# Receptor-type tyrosine-protein phosphatase R (Ptprr) in Rattus norvegicus

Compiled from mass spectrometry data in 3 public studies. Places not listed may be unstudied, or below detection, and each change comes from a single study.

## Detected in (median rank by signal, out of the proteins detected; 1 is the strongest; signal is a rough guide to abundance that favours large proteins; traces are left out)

neurointermediate lobe of pituitary | no. 3800 of 6800 (1 study)

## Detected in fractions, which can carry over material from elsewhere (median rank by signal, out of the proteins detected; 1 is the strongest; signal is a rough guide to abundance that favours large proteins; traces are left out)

brain, synaptic vesicles | no. 570 of 3200 (1 study)

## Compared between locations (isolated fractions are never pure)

synaptic vesicle fraction vs synaptosome fraction, in Rattus norvegicus brain: 9.4-fold higher (n=3)